# Bacillus subtilis mntB Manganese transport system ATP-binding protein MntB [O34338]

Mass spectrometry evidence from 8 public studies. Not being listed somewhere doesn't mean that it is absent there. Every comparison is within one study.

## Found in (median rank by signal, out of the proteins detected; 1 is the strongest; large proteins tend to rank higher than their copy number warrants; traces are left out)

cultured cells  no. 620 of 1700 (5 studies, 200 to 1100)
spores  no. 1200 of 1800 (1 study)

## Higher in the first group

Bacillus subtilis strain 168 (KM0) cells grown in mineral salt medium; 75 g/L surfactin (10 min) vs untreated: 1.8x (n=3)
Bacillus subtilis PY79 wild-type cells; 3% ethanol (60 min) vs untreated: 2.2x (n=3)

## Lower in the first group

Bacillus subtilis cultures grown in LB medium at 37 °C; 60 min at 54 °C vs before heat shock, wild type: 3.1x (n=3)
Bacillus subtilis cultures grown in LB medium at 37 °C; 30 min at 54 °C vs before heat shock, ymcA deletion: 4.2x (n=3)
Bacillus subtilis cultures grown in LB medium at 37 °C; 60 min at 54 °C vs before heat shock, ymcA deletion: 7x (n=3)
pellicle biofilm of Bacillus subtilis NCIB 3610; 20 h vs 8 h of biofilm growth: quantified only in 8 h (n=3)